# ND-13A (NADH dehydrogenase [ubiquinone] iron-sulfur protein 6, mitochondrial) in Drosophila melanogaster

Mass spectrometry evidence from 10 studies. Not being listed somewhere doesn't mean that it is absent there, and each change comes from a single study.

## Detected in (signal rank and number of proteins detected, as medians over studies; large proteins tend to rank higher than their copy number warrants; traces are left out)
- whole body [no. 280 of 4300 (2 studies, 200 to 360)]
- flight muscle [no. 230 of 2200 (1 study)]
- prepupa [no. 420 of 6900 (1 study)]
- head [no. 760 of 5300 (3 studies, 700 to 850)]
- larva [no. 1900 of 5100 (2 studies, 1900 to 2000)]
- testis [no. 2000 of 5700 (1 study)]

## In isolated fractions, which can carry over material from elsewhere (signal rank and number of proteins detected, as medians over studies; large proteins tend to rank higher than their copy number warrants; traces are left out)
- brain, mitochondria [no. 440 of 2000 (1 study)]

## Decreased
- salm knockdown vs wild type, in indirect flight muscles of adult Drosophila melanogaster: 2.7× (n=2)
- POLγ exonuclease-deficient mtDNA mutator vs tamas wild-type control, in whole third instar Drosophila melanogaster larvae: 2.7× (n=4)
- Lsp2 knockdown vs control, in Drosophila melanogaster prepupae: 1.9× (n=6)

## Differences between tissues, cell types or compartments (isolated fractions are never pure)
- jump muscle vs flight muscle, in Drosophila melanogaster: 9.2× lower (n=2)